Protein unc-45 homolog B (Unc45b) in Mus musculus

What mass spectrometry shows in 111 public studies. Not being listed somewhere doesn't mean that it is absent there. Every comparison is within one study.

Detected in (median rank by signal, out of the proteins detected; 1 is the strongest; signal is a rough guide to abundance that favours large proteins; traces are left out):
- diaphragm [#230 of 6100 (1 study)]
- muscle [#280 of 3500 (3 studies, 170 to 840)]
- rectus femoris muscle [#260 of 2700 (1 study)]
- triceps brachii muscle [#260 of 2000 (1 study)]
- left atrium [#460 of 5300 (2 studies, 290 to 620)]
- right atrium [#480 of 5500 (2 studies, 320 to 630)]
- heart left ventricle [#380 of 2900 (7 studies, 170 to 740)]
- cardiac outflow tract [#570 of 6200 (1 study)]
- flexor digitorum brevis muscle [#320 of 1700 (1 study)]
- right ventricle [#560 of 4800 (4 studies, 350 to 730)]
- left ventricle [#580 of 4700 (6 studies, 270 to 890)]
- extensor digitorum longus muscle [#540 of 3400 (2 studies, 260 to 820)]
- skeletal muscle [#530 of 3200 (16 studies, middle half 280 to 630)]
- soleus muscle [#660 of 4500 (6 studies, 300 to 940)]
- cardiomyocytes [#410 of 1600 (4 studies, 330 to 470)]
- heart [#680 of 3600 (33 studies, middle half 440 to 1000)]
- gastrocnemius muscle [#630 of 3100 (6 studies, 480 to 840)]
- quadriceps muscle [#700 of 3100 (3 studies, 280 to 2000)]
- tibialis anterior muscle [#580 of 1900 (4 studies, 360 to 810)]
- heart infarct border zone [#720 of 2900 (1 study)]
- embryonic heart ventricle [#310 of 500 (1 study)]
- tail tendon [#860 of 2300 (1 study)]
- blood plasma [#890 of 2400 (1 study)]
- skeletal muscle fibers [#710 of 1500 (3 studies, 340 to 1000)]
- back skin [#1100 of 3600 (1 study)]
- muscle-tendon junction [#1200 of 3400 (1 study)]
- C2C12 myotubes [#1400 of 3700 (4 studies, 820 to 1700)]
- forepaw [#1500 of 3500 (1 study)]
- muscle stem cells [#2500 of 6900 (1 study)]
- tendon [#2000 of 3600 (1 study)]
- head [#3100 of 5800 (1 study)]
- bone marrow [#3300 of 6200 (1 study)]
- primary myoblasts [#3100 of 5000 (2 studies, 2200 to 4000)]
- thoracic aorta [#4500 of 7900 (1 study)]

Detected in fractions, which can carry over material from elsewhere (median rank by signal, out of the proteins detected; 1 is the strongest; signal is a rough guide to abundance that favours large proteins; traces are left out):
- gastrocnemius muscle, soluble fraction [#140 of 4300 (1 study)]
- heart left ventricle, soluble fraction [#190 of 3800 (1 study)]
- heart, membranes [#260 of 4900 (1 study)]
- skeletal muscle, soluble fraction [#240 of 3100 (1 study)]
- skeletal muscle, cytosol [#210 of 1500 (1 study)]
- primary myoblasts, cytoplasm [#460 of 3800 (1 study)]
- skeletal muscle, insoluble fraction [#360 of 1800 (1 study)]
- heart, decellularized extracellular matrix [#680 of 2600 (1 study)]

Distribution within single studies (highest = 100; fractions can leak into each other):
- skeletal muscle 100, heart 56, bone marrow 16

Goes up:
- secreted proteins in concentrated culture supernatant of mouse 9091 pancreatic cancer cells; trametinib plus nintedanib (3 days) vs untreated: 1.9-fold (n=3)
- secreted proteins in concentrated culture supernatant of mouse 9091 pancreatic cancer cells; trametinib plus nintedanib (7 days) vs untreated: 3.7-fold (n=3)
- primary myoblasts isolated from mouse gastrocnemius muscle and expanded in culture; ERK inhibitor (24 h) vs DMSO: 11-fold (n=3)
- soleus muscle of adult male C57BL/6J mice; hypergravity (3 g) vs normal gravity (1 g): 1.9-fold (n=5)

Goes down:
- C2C12 mouse myotubes; T-cadherin siRNA vs control siRNA: 1.8-fold (n=4)
- C2C12 mouse myotubes; sorafenib vs DMSO: 3.8-fold (n=3)
- muscle stem cells from geriatric mice, cultured for 72 h vs muscle stem cells from young mice, cultured for 72 h; geriatric vs young, both with control GFP adenovirus: 3.2-fold (n=3)
- right ventricle of mice; Pkp2 conditional knockout vs control: 1.4-fold (n=5)
- tibialis anterior skeletal muscle of adult mice; p300/CBP double knockout (day 5) vs wild type: 1.3-fold (n=3)

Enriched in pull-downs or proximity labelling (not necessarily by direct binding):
- TRAP eluates from hearts of RiboTag mice; HA ribosome pull-down vs control without HA, after transverse aortic constriction: 4-fold (n=4)
- streptavidin pull-downs from sternocleidomastoid muscle of biotin-injected mice; neurofascin-155-TurboID proximity labelling vs no-TurboID control: quantified only in Nfasc-TurboID (n=2)